Ednra (Endothelin-1 receptor), Mus musculus

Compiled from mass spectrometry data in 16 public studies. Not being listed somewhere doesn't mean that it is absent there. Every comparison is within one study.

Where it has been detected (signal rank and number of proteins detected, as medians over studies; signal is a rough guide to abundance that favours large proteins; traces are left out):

- cardiomyocytes — #2200 of 5500 (1 study)
- peritoneal mast cells — #2400 of 4700 (1 study)
- lung — #4300 of 8800 (4 studies, 3000 to 5500)
- kidney glomerulus — #4700 of 8800 (1 study)
- posterior presomitic mesoderm — #4400 of 7400 (1 study)
- ovary — #4700 of 7900 (1 study)
- somites — #4700 of 7500 (1 study)
- anterior presomitic mesoderm — #5000 of 7500 (1 study)
- colon — #6300 of 9400 (2 studies, 5800 to 6900)

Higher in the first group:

- IL-4 vs untreated — cultured primary mouse mast cells — 5.4× (n=4)
- IgE and IL-4 vs untreated — cultured primary mouse mast cells — 8× (n=4)
- IL-4 and IL-33 vs untreated — cultured primary mouse mast cells — 4.3× (n=4)
- IgE, IL-4 and IL-33 vs untreated — cultured primary mouse mast cells — 5.9× (n=4)

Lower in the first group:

- IgE and IL-33 vs untreated — cultured primary mouse mast cells — 2.9× (n=4)
- Pkp2 conditional knockout vs control — right ventricle of mice — 4.8× (n=5)
- cold (5 °C) vs thermoneutral (30 °C), 3 weeks — subcutaneous white adipose tissue of male C57BL/6J mice — 2× (n=5)

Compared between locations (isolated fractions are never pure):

- brain capillary fraction vs whole brain lysate — Mus musculus — 23× higher (n=4)

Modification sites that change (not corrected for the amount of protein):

- S425 phosphorylation (Q61614): norepinephrine (30 min) vs untreated — isolated pancreatic islets of mice — 1.4× lower (n=3)